# 40S ribosomal protein S3a (F2DFQ8) in Hordeum vulgare

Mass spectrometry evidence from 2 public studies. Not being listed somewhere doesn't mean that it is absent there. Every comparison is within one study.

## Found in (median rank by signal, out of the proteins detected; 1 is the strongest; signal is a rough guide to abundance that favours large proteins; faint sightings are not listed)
* root tip [no. 400 of 3900 (1 study)]
* shoot [no. 330 of 1800 (1 study)]
* root [no. 450 of 1900 (1 study)]

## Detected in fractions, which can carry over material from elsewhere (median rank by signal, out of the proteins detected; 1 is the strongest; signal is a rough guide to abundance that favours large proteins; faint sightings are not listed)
* root tip, chromosome-depleted fraction [no. 380 of 4200 (1 study)]
* root tip, chromosomes [no. 510 of 3400 (1 study)]

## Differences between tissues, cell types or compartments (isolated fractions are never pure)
* shoot vs root, untreated — Hordeum vulgare — 1.6-fold higher (n=3)